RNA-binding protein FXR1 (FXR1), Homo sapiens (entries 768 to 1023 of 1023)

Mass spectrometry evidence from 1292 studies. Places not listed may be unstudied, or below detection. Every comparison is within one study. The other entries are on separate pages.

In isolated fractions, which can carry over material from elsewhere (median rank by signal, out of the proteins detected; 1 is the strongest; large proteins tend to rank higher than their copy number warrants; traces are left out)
  fibroblasts, ribosomes; no. 91 of 400 (1 study)
  SW1353 cells, ribosomes; no. 90 of 360 (1 study)
  rhabdomyosarcoma cells, membranes; no. 320 of 4500 (1 study)
  fibroblasts, organelles (Homo sapiens with Murine respirovirus); no. 430 of 6700 (1 study)
  NCCIT cells, membranes; no. 330 of 3400 (1 study)
  fibroblasts, organelles; no. 480 of 6700 (1 study)
  virions (Zaire ebolavirus with Homo sapiens); no. 350 of 3300 (1 study)
  U2OS cells, SDS-insoluble fraction; no. 200 of 1000 (1 study)
  HEK293T cells, microsomes; no. 510 of 6400 (1 study)
  MCF7 cells, extracellular vesicles; no. 340 of 2600 (1 study)
  MDA-MB-231 cells, nucleus; no. 490 of 4600 (1 study)
  HEK293F cells, cytoplasm; no. 550 of 5700 (1 study)
  BLaER1 cells, chromatin; no. 600 of 4800 (1 study)
  IMR-90 cells, insoluble fraction; no. 750 of 7300 (1 study)
  adipocytes, mitochondria; no. 400 of 2000 (1 study)
  U2OS cells, microtubule-enriched residue; no. 490 of 2800 (1 study)
  NCI-H358 cells in decellularized lung scaffold, extracellular matrix extract (Homo sapiens with Rattus norvegicus); no. 530 of 3000 (1 study)
  engineered vascular tissue, ECM-enriched extract (guanidine); no. 880 of 7800 (1 study)
  HCT116 cells, membranes; no. 560 of 3100 (2 studies, 460 to 660)
  U2OS cells, nucleus; no. 410 of 1600 (1 study)
  HEK293 cells, exported nanoparticle-condensate complexes; no. 520 of 2500 (1 study)
  frontal cortex, sarkosyl-insoluble fraction; no. 480 of 2100 (1 study)
  SK-BR-3 cells, membranes; no. 520 of 2500 (1 study)
  glioblastoma cells, mitochondria-associated membranes; no. 910 of 7500 (1 study)
  KE-37 cells, centrosomes; no. 590 of 3000 (1 study)
  HAP1 cells, nucleus; no. 510 of 2100 (1 study)
  HEK293F cells, nucleus; no. 810 of 5100 (1 study)
  16HBE14o- cells, microvesicles; no. 700 of 3800 (1 study)
  HCT116 cells, cytoplasm; no. 620 of 3000 (2 studies, 520 to 720)
  HCT116 cells, nucleus; no. 680 of 3500 (3 studies, 260 to 900)
  MIA PaCa-2 cells, membranes; no. 550 of 2300 (1 study)
  A549 cells, nucleus; no. 450 of 1500 (1 study)
  BEAS-2B cells, nucleus; no. 710 of 3600 (1 study)
  trophectoderm stem cells, nanovesicles; no. 550 of 2100 (1 study)
  RPE1 cells, DNA-protein cross-links; no. 570 of 2200 (1 study)
  Huh7 cells, cytoplasm; no. 930 of 5700 (1 study)
  myotubes, culture medium; no. 620 of 2500 (1 study)
  foreskin fibroblasts, nucleus; no. 830 of 4500 (1 study)
  myoblasts, membranes; no. 690 of 3000 (1 study)
  MM.1S cells, cell surface; no. 690 of 2900 (1 study)
  fetal cortex cerebroids, soluble ECM fraction; no. 680 of 2800 (1 study)
  MDA-MB-231 cells, cytosol; no. 840 of 4200 (1 study)
  fibroblasts, nucleus; no. 1100 of 6600 (1 study)
  HEK293F cells, cytosol; no. 720 of 2900 (1 study)
  AMO-1 cells, cell surface; no. 780 of 3300 (1 study)
  cancer-associated fibroblasts, culture medium; no. 890 of 4100 (1 study)
  MDA-MB-231 cells, membranes; no. 920 of 4300 (1 study)
  colorectal cancer cell lines, culture medium; no. 910 of 4100 (1 study)
  fibroblasts, nucleus (Homo sapiens with Murine respirovirus); no. 1200 of 6600 (1 study)
  N/TERT keratinocytes, cell surface; no. 760 of 2800 (1 study)
  pancreatic cancer cell lines, culture medium; no. 920 of 4100 (1 study)
  PNT2 cells, membranes; no. 790 of 3000 (1 study)
  RPMI 8226 cells, cell surface; no. 860 of 3400 (1 study)
  HEK293 cells, Sarkosyl-soluble fraction; no. 860 of 3300 (1 study)
  K562 cells, NP-40-soluble fraction; no. 1100 of 5400 (1 study)
  naive pluripotent stem cells, chromatin; no. 1100 of 5600 (1 study)
  HBEC34-KT cells, culture medium; no. 1100 of 5000 (1 study)
  HEK293F cells, microsomes; no. 900 of 3500 (1 study)
  lung cancer cell lines, culture medium; no. 1000 of 4100 (1 study)
  iPSC-derived astrocytes, extracellular vesicles (Homo sapiens with JC polyomavirus); no. 950 of 3600 (1 study)
  brain white matter, myelin; no. 1100 of 4600 (1 study)
  HEK293T cells, extracellular vesicles; no. 1000 of 4200 (1 study)
  HEK293 cells, nucleoplasm; no. 1000 of 4000 (1 study)
  NGP cells, plasma membrane; no. 1200 of 5500 (1 study)
  iPSC-derived cardiac fibroblast matrix, decellularized extracellular matrix; no. 1300 of 5700 (1 study)
  Huh7 cells, nucleus; no. 1200 of 4200 (1 study)
  metastatic melanoma tissue, extracellular vesicles; no. 1400 of 6000 (1 study)
  foreskin fibroblasts, cytoplasm; no. 1400 of 5900 (1 study)
  SW480 cells, culture medium; no. 1300 of 5100 (1 study)
  HEK293 cells, chromatin; no. 1300 of 4500 (1 study)
  cerebral cortex, microvessels; no. 1600 of 6100 (1 study)
  IMR-90 cells, soluble fraction; no. 1800 of 7100 (1 study)
  cerebral cortex, synaptoneurosomes; no. 1600 of 5400 (1 study)
  LAPC-4 cells, extracellular vesicles; no. 1600 of 5600 (1 study)
  HEK293 cells, mitochondria; no. 1800 of 7000 (2 studies, 1800 to 1900)
  fibroblasts, cytosol; no. 1700 of 6100 (1 study)
  angular gyrus, sarkosyl-insoluble fraction; no. 1900 of 7500 (1 study)
  engineered vascular tissue, soluble extract; no. 2200 of 8100 (1 study)

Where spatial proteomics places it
  nucleus; U2OS cells, NCI-H1975 cells, NCI-H2009 cells, MRC-5 cells, fibroblasts
  high-density nucleosol, including ribosome; HCC827 cells, MCF7 cells, NCI-H322 cells, U251 cells

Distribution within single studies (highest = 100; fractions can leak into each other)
  autonomic ganglia cancer cell lines 100, biliary tract cancer cell lines 96, pleura cancer cell lines 83, central nervous system cancer cell lines 82, down to large intestine cancer cell lines 43
  PC-3 cells 100, RERF-LC-KJ cells 33, ABC-1 cells 7
  HBMEC/ciB cells crude membranes 100, hCMEC/D3 cells crude membranes 81, HBMEC/ciB cells plasma membrane 60, hCMEC/D3 cells plasma membrane 48
  liver sinusoidal endothelial cells 100, hepatic stellate cells 98, hepatocytes 58, Kupffer cells 34
  induced pluripotent stem cells 100, RKO cells 60, HT-29 cells 47
  HL-60 cells 100, THP-1 cells 94, OCI-AML2 cells 92, Mono-Mac-6 cells 91, down to ME-1 cells 48
  fractions of trophectoderm stem cells: nanovesicles 100, whole 68, extracellular vesicles 29
  CAL-33 cells 100, SK-N-AS cells 86, Jurkat cells 67, HEK293T cells 50
  HCT116 cells 100, U2OS cells 82, RPE1 cells 75, HEK293T cells 45
  HuH-6 cells 100, Hep3B cells 95, SNU-182 cells 89, Huh7 cells 88, down to PLC/PRF/5 cells 24
  LPS141 cells 100, A431 cells 98, BLM cells 97, NCI-H1975 cells 93, down to SK-MEL-2 cells 15
  SW1990 cells 100, PANC-1 cells 74, Panc 10.05 cells 47, HPAC cells 40, down to AsPC-1 cells 17
  Huh-6 cells 100, Hep3B cells 95, SNU-182 cells 89, Huh7 cells 88, down to PLC/PRF/5 cells 24
  PANC-1 cells 100, PANC-1 and stellate cell co-culture 97, pancreatic stellate cells 19
  CaOV3 cells 100, ES-2 cells 79, KURAMOCHI cells 75, JHOC-5 cells 68, down to IGROV1 cells 50
  BT-549 cells 100, MDA-MB-231 cells 99, MCF10A cells 43
  fractions of HEK293T cells: whole 100, microsomes 99, REEP5-positive ER membrane vesicles 56
  fractions of HEK293T cells: whole 100, microsomes 94, SEC61b-positive ER membrane vesicles 36
  fractions of MDA-MB-231 cells: small extracellular vesicles 100, blebbisomes 73, motile vesicles 49, large extracellular vesicles 27

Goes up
  dBET6-resistant vs parental — human A1847 ovarian cancer cells — 1.5x (n=4)
  BRAF-inhibitor-resistant A375R vs parental A375, both DMSO-treated — BRAF-inhibitor-resistant human A375R melanoma cells selected with PLX4032 vs human A375 melanoma cells — 1.6x (n=4)
  EBV infection (2 days) vs uninfected — primary B cells isolated from human peripheral blood and cultured — 1.5x (n=3)
  EBV infection (4 days) vs uninfected — primary B cells isolated from human peripheral blood and cultured — 1.6x (n=3)
  EBV infection (7 days) vs uninfected — primary B cells isolated from human peripheral blood and cultured — 1.4x (n=3)
  EBV infection (14 days) vs uninfected — primary B cells isolated from human peripheral blood and cultured — 1.4x (n=3)
  EBV infection (28 days) vs uninfected — primary B cells isolated from human peripheral blood and cultured — 1.4x (n=3)
  triple-negative breast tumor vs matched adjacent non-tumor tissue — surgically resected breast tissue from patients with triple-negative breast cancer — 1.7x (n=9)
  BT-549 triple-negative breast cancer cells vs non-tumorigenic MCF-10A cells — human BT-549 breast cancer cells vs human MCF-10A breast epithelial cells — 2.4x (n=9)
  96 h after BCR stimulation vs before stimulation — primary chronic lymphocytic leukemia B cells from peripheral blood of patients, cultured ex vivo — 1.7x (n=6)
  colorectal adenocarcinoma vs matched benign colonic mucosa — colorectal adenocarcinoma tissue of colorectal cancer patients vs colonic mucosa of colorectal cancer patients — 1.6x (n=15)
  5 µM FRB56 vs untreated — patient-derived GNS166 glioma stem cells cultured as adherent neural stem cell cultures — 1.6x (n=4)
  heat shock vs control — crude chromatin fraction of human HEK293 cells — 1.6x (n=3)
  HNF4A DNA-binding domain deletion vs wild type, at day 16 — immature hepatocytes (day 16 of differentiation) derived from human embryonic stem cells — 1.6x (n=4)
  25 µM mitragynine (24 h) vs DMSO vehicle — human HT-29 colorectal adenocarcinoma cells — 1.8x (n=5)
  50 µM mitragynine (24 h) vs DMSO vehicle — human HT-29 colorectal adenocarcinoma cells — 1.6x (n=5)
  iPSC 201B7 vs parental dermal fibroblasts — human induced pluripotent stem cells 201B7 vs human dermal fibroblasts HDF1388 in culture — 2.5x (n=3)
  JC polyomavirus infection (day 14) vs mock infection — small extracellular vesicles from the supernatant of human iPSC-derived astrocytes — 2.6x (n=4)
  JC polyomavirus infection (day 21) vs mock infection — small extracellular vesicles from the supernatant of human iPSC-derived astrocytes — 2x (n=4)
  JC polyomavirus infection (day 28) vs mock infection — small extracellular vesicles from the supernatant of human iPSC-derived astrocytes — 2.5x (n=4)
  IFNγ plus LPS (48 h) vs untreated — macrophages differentiated from human induced pluripotent stem cells — 1.5x (n=3)
  IFNγ plus LPS vs IL-4 (48 h) — macrophages differentiated from human induced pluripotent stem cells — 1.5x (n=3)
  differentiation day 3 (72 h) vs proliferating myoblasts (day -1) — immortalized human KM155C25 skeletal muscle satellite cells — 1.5x (n=3)
  differentiation day 4 (96 h) vs proliferating myoblasts (day -1) — immortalized human KM155C25 skeletal muscle satellite cells — 1.5x (n=3)
  hepatocellular carcinoma tumor vs adjacent non-tumor tissue — liver tissue from patients with hepatocellular carcinoma — 2.5x (n=124)
  CL1-5 cell line vs CL1-0 cell line — membrane proteins from human lung adenocarcinoma cell lines — 1.6x (n=3)
  squamous cell carcinoma vs adenocarcinoma — early-stage non-small cell lung cancer tumours — 1.3x (n=32)
  large cell neuroendocrine carcinoma vs adenocarcinoma — early-stage non-small cell lung cancer tumours — 1.4x (n=10)
  squamous cell carcinoma vs adenocarcinoma — primary non-small cell lung tumours from patients — 2.4x (n=24)
  MDA-MB-231 triple-negative breast cancer cells vs non-tumorigenic MCF-10A cells — human MDA-MB-231 breast cancer cells vs human MCF-10A breast epithelial cells — 2.3x (n=9)
  PMA (96 h) vs untreated — human MO3.13 oligodendroglial cell line — 1.5x (n=3)
  IGF1 supplementation vs none, day 3 of differentiation — primary human myotubes differentiated in culture from skeletal muscle myoblasts in serum-free medium — 1.5x (n=4)
  day 10 vs day 1 of differentiation, without IGF1 — primary human myotubes differentiated in culture from skeletal muscle myoblasts in serum-free medium — 1.6x (n=4)
  day 10 vs day 1 of differentiation, with IGF1 — primary human myotubes differentiated in culture from skeletal muscle myoblasts in serum-free medium — 2.2x (n=4)
  acinar cell carcinoma vs normal — formalin-fixed paraffin-embedded pancreas tissue from people — 2x (n=9)
  pancreatoblastoma vs normal — formalin-fixed paraffin-embedded pancreas tissue from people — 2.4x (n=9)
  PC3 prostate cancer cells vs benign RWPE-1 cells, both in MEM — human PC3 prostate cancer cells vs human RWPE-1 benign prostate epithelial cells — 1.6x (n=3)
  48 h after enzymatic dissociation vs undissociated monolayer — human induced pluripotent stem cell-derived retinal pigment epithelium monolayers — 1.3x (n=3)
  CPSF6 knockdown vs non-silencing control, both at 37 °C — human U-2 OS osteosarcoma cells — 1.7x (n=4)
  CPSF6 knockdown vs non-silencing control, both at 32 °C — human U-2 OS osteosarcoma cells — 1.5x (n=4)
  CPSF6 knockdown vs non-silencing control, both at 39 °C — human U-2 OS osteosarcoma cells — 1.7x (n=4)

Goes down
  osteogenic induction for 14 days vs growth medium (day 0), mock control cells — human ASC/TERT1 adipose-derived mesenchymal stem cells carrying an empty vector — 1.7x (n=3)
  osteogenic induction for 14 days vs growth medium (day 0), control shRNA cells — human ASC/TERT1 adipose-derived mesenchymal stem cells carrying a control shRNA vector — 1.7x (n=3)
  prototypic OROV BeAn infection vs mock — brain organoids derived from human induced pluripotent stem cells — 1.9x (n=3)
  novel reassortant OROV infection vs mock — brain organoids derived from human induced pluripotent stem cells — 1.8x (n=3)
  TWS119 (7 µmol/L) vs DMSO — chronically stimulated human primary CD8+ T cells expanded in culture — 1.9x (n=3)
  day 25 vs day 0 of differentiation — human cerebral organoids derived from stem cells — 1.3x (n=4)
  day 43 vs day 0 of differentiation — human cerebral organoids derived from stem cells — 1.4x (n=4)
  day 70 vs day 0 of differentiation — human cerebral organoids derived from stem cells — 1.4x (n=4)
  day 120 vs day 0 of differentiation — human cerebral organoids derived from stem cells — 1.4x (n=4)
  neurons vs neural progenitor cells — cortical neurons differentiated from human induced pluripotent stem cells vs neural progenitor cells differentiated from human induced pluripotent stem cells — 1.8x (n=6)
  cortical organoids (IDMA medium) vs undifferentiated iPSCs — 10-week cortical organoids differentiated from human induced pluripotent stem cells vs human induced pluripotent stem cells (UCLiOO017-A-1 line) — 3.4x (n=3)
  cortical organoids (BrainPhys medium) vs undifferentiated iPSCs — 10-week cortical organoids differentiated from human induced pluripotent stem cells vs human induced pluripotent stem cells (UCLiOO017-A-1 line) — 5x (n=3)
  CHIP knockout vs wild type, both with DMSO — human cultured cell line — 1.7x (n=3)
  CHIP knockout vs wild type, both treated with 17-AAG — human cultured cell line — 1.6x (n=3)
  leader vs follower subpopulation — conditioned medium of human H1299 leader subpopulation cells vs conditioned medium of human H1299 follower subpopulation cells — 2.1x (n=4)
  embryoid body differentiation vs undifferentiated stem cells — embryoid bodies differentiated from human HS980 embryonic stem cells vs human HS980 embryonic stem cells — 1.3x (n=3)
  HSV-1 RF (3 h) vs mock — nuclear fraction of primary human foreskin fibroblasts — 2x (n=3)
  PHD2 and GSTP1 double knockout vs control — human HT29 colorectal cancer cells — 1.5x (n=3)
  ionizing radiation-induced senescence vs proliferating cells — human hTERT RPE-1 retinal pigment epithelial cells — 1.6x (n=4)
  10 µM DUBTAC A1 (48 h) vs DMSO — human Huh7 cells — 1.6x (n=3)
  Ngn2-induced neurons (18 days) vs hiPSCs — human hiPSC-derived Ngn2-induced neurons vs human hiPSCs — 1.6x (n=2)
  day 6 vs day 0 of neuronal differentiation — H9 human embryonic stem cells differentiating into induced neurons by NGN2 induction — 1.4x (n=2)
  day 8 vs day 0 of neuronal differentiation — H9 human embryonic stem cells differentiating into induced neurons by NGN2 induction — 1.4x (n=2)
  day 10 vs day 0 of neuronal differentiation — H9 human embryonic stem cells differentiating into induced neurons by NGN2 induction — 1.4x (n=2)
  day 12 vs day 0 of neuronal differentiation — H9 human embryonic stem cells differentiating into induced neurons by NGN2 induction — 1.3x (n=2)
  9 days of differentiation vs undifferentiated iPSCs — human iPSC-derived NGN2-induced glial-free excitatory neurons (igNeurons) differentiated from iPSCs — 2.1x (n=3)
  day 40 neurons vs undifferentiated iPSCs — human iPSC-derived NGN2-induced glial-free excitatory neurons (igNeurons) differentiated from iPSCs — 2.7x (n=3)
  day 7 of neuronal induction vs undifferentiated iPSCs — human iPSC-derived cells carrying doxycycline-inducible NGN2, cultured feeder-free — 1.6x (n=3)
  day 14 of neuronal induction vs undifferentiated iPSCs — human iPSC-derived cells carrying doxycycline-inducible NGN2, cultured feeder-free — 1.7x (n=3)
  day 60 vs day 5 of maturation, wild type — human iPSC-derived cardiomyocytes — 1.9x (n=3)
  day 60 vs day 5 of maturation, cTnC D65A mutant — human iPSC-derived cardiomyocytes — 2.1x (n=3)
  day 7 of neuronal differentiation vs undifferentiated iPSCs — human KOLF2.1J iPSCs differentiated into neurons in culture — 1.9x (n=5)
  day 10 of neuronal differentiation vs undifferentiated iPSCs — human KOLF2.1J iPSCs differentiated into neurons in culture — 2.3x (n=5)
  day 14 of neuronal differentiation vs undifferentiated iPSCs — human KOLF2.1J iPSCs differentiated into neurons in culture — 2.9x (n=5)
  day 21 of neuronal differentiation vs undifferentiated iPSCs — human KOLF2.1J iPSCs differentiated into neurons in culture — 3x (n=5)
  day 28 of neuronal differentiation vs undifferentiated iPSCs — human KOLF2.1J iPSCs differentiated into neurons in culture — 3.3x (n=5)
  day 13 of differentiation vs day 0 iPSCs — human Ff-I01 iPSCs differentiated into hepatocyte-like cells in 2D culture — 1.4x (n=3)
  day 17 of differentiation vs day 0 iPSCs — human Ff-I01 iPSCs differentiated into hepatocyte-like cells in 2D culture — 2.4x (n=2)
  day 21 of differentiation vs day 0 iPSCs — human Ff-I01 iPSCs differentiated into hepatocyte-like cells in 2D culture — 2.1x (n=3)
  apical-out suspension culture vs Matrigel culture, both in differentiation medium for 6 days — human jejunal enteroids derived from adult stem cells — 1.9x (n=4)
  chronic BRAF-inhibitor resistant vs parental, both DMSO-treated — human K029A melanoma cells — 1.7x (n=3)
  ATP6V1E1 knockdown vs non-targeting control — lysosomes isolated by Lyso-IP from human K562 CRISPRi cells (total lysosomal extract) — 1.4x (n=3)
  palbociclib (7 days) vs DMSO, in serum-containing medium — human MDA-MB-231 breast cancer cells — 1.4x (n=2)
  E14 (1 µM, 18 h) vs DMSO — human MM.1S multiple myeloma cells — 3x (n=4)
  100 nM crenolanib vs DMSO control — extracellular vesicles secreted by human MOLM-14 acute myeloid leukemia cells — 1.9x (n=3)
  10 nM crenolanib plus 50 nM HPI-1 vs DMSO control — extracellular vesicles secreted by human MOLM-14 acute myeloid leukemia cells — 2x (n=3)
  day 59 duct-like organoids vs day 13 pancreatic progenitors — pancreatic cells differentiated in vitro from human embryonic stem cell line HUES8 — 1.7x (n=3)
  long-term zinc treatment vs untreated — human PC-3 prostate cancer cells — 1.6x (n=3)
  day 8 vs day 0 of neuronal induction, 2D culture — human ReNcell neural stem cells differentiated into neurons — 1.6x (n=2)
  day 18 vs day 0 of neuronal induction, 2D culture — human ReNcell neural stem cells differentiated into neurons — 1.9x (n=2)
  day 3 vs day 0 of neuronal induction, 3D culture — human ReNcell neural stem cells differentiated into neurons — 1.4x (n=2)
  day 8 vs day 0 of neuronal induction, 3D culture — human ReNcell neural stem cells differentiated into neurons — 1.3x (n=2)
  retinoic acid (7 days) vs vehicle — human SH-SY5Y neuroblastoma cells — 15x (n=3)
  SW620 vs SW480 cells — human SW620 colorectal adenocarcinoma cells vs human SW480 colorectal adenocarcinoma cells — 1.4x (n=3)
  Sertoli cell only syndrome vs obstructive azoospermia with normal spermatogenesis — formalin-fixed paraffin-embedded testis biopsies from men with azoospermia — 2x (n=9)
  PMA-differentiated M0 macrophages vs undifferentiated THP-1 monocytes — PMA-differentiated human THP-1 macrophages vs human THP-1 cells — 1.6x (n=3)
  aging vs control — human WI-38 fibroblast cells — 1.5x

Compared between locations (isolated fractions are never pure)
  immune-enriched vs tumor-enriched cellular neighborhood — archival FFPE triple-negative breast cancer tissue, laser-microdissected cellular neighborhoods — 2.1x lower (n=4)
  embryonic stem cells vs foreskin fibroblasts — Homo sapiens — 1.7x higher (n=3)
  foreskin fibroblasts vs HS980 embryonic stem cells — Homo sapiens — 1.3x lower (n=3)
  nuclear vs cytoplasmic fraction, mock-infected — Homo sapiens foreskin fibroblasts — 2.3x higher (n=3)
  plasma membrane vs crude membrane in HBMEC/ciB cells — Homo sapiens HBMEC/ciB cells — 1.7x lower (n=3)
  plasma membrane vs crude membrane in hCMEC/D3 cells — Homo sapiens hCMEC/D3 cells — 1.7x lower (n=3)
  HepG2 cells vs PH5CH hepatocytes — Homo sapiens — 1.6x lower (n=3)
  HT-29 cells vs iPSCs — Homo sapiens — 2.1x lower (n=3)
  neurites vs somata, wild-type ZNF804A — Homo sapiens iPSC-derived cortical neurons — 1.5x lower (n=5)
  30,000 g pellet vs 10,000 g pellet — extracellular vesicles from conditioned medium of human Jurkat cells — 1.8x lower (n=3)
  100,000 g pellet vs 10,000 g pellet — extracellular vesicles from conditioned medium of human Jurkat cells — 1.7x lower (n=3)
  liver sinusoidal endothelial cells vs hepatocytes — Homo sapiens — 1.7x higher (n=3)
  low-density vs normal-density neutrophils, both after surgery — Homo sapiens — 3.1x higher (n=4)
  MoVes vs small EVs — extracellular vesicles from human MDA-MB-231 breast cancer cells — 2x lower (n=3)
  hSYN1::dTomato+ neurons vs SOX2::EGFP+ progenitors at day 40 — Homo sapiens — 1.4x lower (n=3)
  islets vs exocrine tissue, non-pregnant — Homo sapiens — 1.6x higher (n=6)
  stroma vs tumor epithelium — Homo sapiens — 1.8x higher (n=15)
  PC3 vs 22RV1 cells, both vehicle controls in full medium — Homo sapiens — 2.1x higher (n=2)
  RKO cells vs iPSCs — Homo sapiens — 1.7x lower (n=3)
  extracellular vesicles vs whole cell lysate — Homo sapiens trophectoderm stem cells — 2.1x lower (n=6)

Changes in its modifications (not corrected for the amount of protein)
  K325 acetylation (P51114): MS-275 (3 µM, 24 h) vs untreated — human HAP1 cells — 1.4x higher (n=3)
  S406 phosphorylation (P51114): monkeypox virus infection (24 h) vs mock — human foreskin fibroblast HFF-1 cells — 1.8x higher (n=5)
  S406 phosphorylation (P51114): activation for 18 h vs unstimulated — human Jurkat T cells — 2.1x lower (n=3)
  S406 phosphorylation (P51114): 2 µM rosiglitazone vs solvent control — differentiated human SGBS adipocytes at day 12 — quantified only in rosiglitazone (n=4)
  S406 phosphorylation (P51114): additional 10% serum (10 min) vs untreated — human SU-DHL-4 cells — 6.9x higher (n=4)
  S406 phosphorylation (P51114): LB-100 (4 µM, 12 h) vs untreated — human SW-480 colorectal adenocarcinoma cells — 1.5x lower (n=4)
  S409 phosphorylation (P51114): CRP-XL (10 µg/ml, 5 min) vs resting — washed blood platelets from healthy adult volunteers — 1.7x lower (n=5)
  S409 phosphorylation (P51114): monkeypox virus infection (24 h) vs mock — human foreskin fibroblast HFF-1 cells — 1.9x higher (n=5)
  S409 phosphorylation (P51114): activation for 6 h vs unstimulated — human Jurkat T cells — 2.3x lower (n=3)
  S409 phosphorylation (P51114): cisplatin for 24 h vs untreated, V5-CT45 cells — human OVCAR5 ovarian cancer cells — 2.2x higher (n=4)
  S409 phosphorylation (P51114): okadaic acid vs untreated — human retinal pigment epithelial cells — 2x lower (n=3)
  S409 phosphorylation (P51114): 2 µM rosiglitazone vs solvent control — differentiated human SGBS adipocytes at day 12 — 3.6x higher (n=4)
  S409 phosphorylation (P51114): LB-100 (4 µM, 12 h) vs untreated — human SW-480 colorectal adenocarcinoma cells — 1.5x lower (n=4)
  S409 phosphorylation (P51114): lipid-tethered Siglec-9 glycopolypeptide vs vehicle, both with LPS for 5 min — CMAS knockout THP-1 macrophages stimulated with LPS — 1.9x lower (n=3)
  S420 phosphorylation (P51114): activation for 6 h vs unstimulated — human Jurkat T cells — 2.5x lower (n=3)
  S420 phosphorylation (P51114): okadaic acid vs untreated — human retinal pigment epithelial cells — 2.1x higher (n=3)
  S420 phosphorylation (P51114): additional 10% serum (10 min) vs untreated — human SU-DHL-4 cells — 7.4x higher (n=4)
  S420 and/or S423 phosphorylation (P51114): 2 µM rosiglitazone vs solvent control — differentiated human SGBS adipocytes at day 12 — 5.3x higher (n=4)
  S423 phosphorylation (P51114): activation for 6 h vs unstimulated — human Jurkat T cells — 3.1x lower (n=3)
  S423 phosphorylation (P51114): okadaic acid vs untreated — human retinal pigment epithelial cells — 1.5x higher (n=3)
  S464 phosphorylation (P51114): glucagon vs vehicle — human hepatocellular carcinoma cells, phosphopeptide-enriched — 6.1x higher (n=4)
  S464 phosphorylation (P51114): cisplatin for 24 h vs untreated, V5 control cells — human OVCAR5 ovarian cancer cells — 2.5x lower (n=4)
  S464 phosphorylation (P51114): cisplatin for 24 h vs untreated, V5-CT45 cells — human OVCAR5 ovarian cancer cells — 5.3x lower (n=4)
  S585 phosphorylation (P51114): 30 min anti-IgM stimulation vs unstimulated, both with DMSO solvent — human BL-2 Burkitt lymphoma cells — 1.7x higher (n=2)
  S585 phosphorylation (P51114): vvDD-IL2 vaccinia virus infection vs mock — human PANC-1 pancreatic carcinoma cells — 2.3x higher (n=4)
  S587 phosphorylation (P51114): hypoxia and glucose deprivation vs normoxia and glucose-replete — human T24 bladder cancer cells — 3.9x higher (n=3)
  S587 phosphorylation (P51114): 10 µM L41 (72 h) vs untreated — human U251 glioblastoma cells — 1.7x lower (n=4)
  T396 phosphorylation (P51114): vvDD-IL2 vaccinia virus infection vs mock — human PANC-1 pancreatic carcinoma cells — 1.7x higher (n=4)
  T401 phosphorylation (P51114): 10% serum (10 min) vs untreated — human DLD-1 cells — 22x higher (n=4)
  T401 phosphorylation (P51114): 10% serum (10 min) vs untreated — human ML-1 cells — 9.4x higher (n=4)
  T511 phosphorylation (P51114): 4 days vs 0 min of differentiation — human pluripotent stem cells differentiating into cerebral organoids — 1.5x lower (n=4)
  T511 phosphorylation (P51114): 8 days vs 0 min of differentiation — human pluripotent stem cells differentiating into cerebral organoids — 1.4x lower (n=4)
  T597 phosphorylation (P51114): MRTX1257 (24 h) vs DMSO — human MIA PaCa-2 pancreatic cancer cells — 2.1x lower (n=4)
  T597 phosphorylation (P51114): 8 days vs 0 min of differentiation — human pluripotent stem cells differentiating into cerebral organoids — 1.6x lower (n=4)
  T597 phosphorylation (P51114): LB-100 (4 µM, 12 h) vs untreated — human SW-480 colorectal adenocarcinoma cells — 1.9x higher (n=4)
  Y399 phosphotyrosine (P51114): BTK L528W vs wild-type BTK, both DMSO-treated — human TMD8 lymphoma cells expressing BTK — 2x lower (n=2)
  Y399 phosphotyrosine (P51114): pirtobrutinib vs DMSO in wild-type BTK cells — human TMD8 lymphoma cells expressing BTK — 2.3x lower (n=2)
  Y477 tyrosine phosphorylation (P51114): CSK inhibitor (15 min) vs DMSO — human DOHH2 B-cell lymphoma cells — 2.1x lower (n=3)
  Y477 tyrosine phosphorylation (P51114): CSK inhibitor (120 min) vs DMSO — human DOHH2 B-cell lymphoma cells — 2.3x lower (n=3)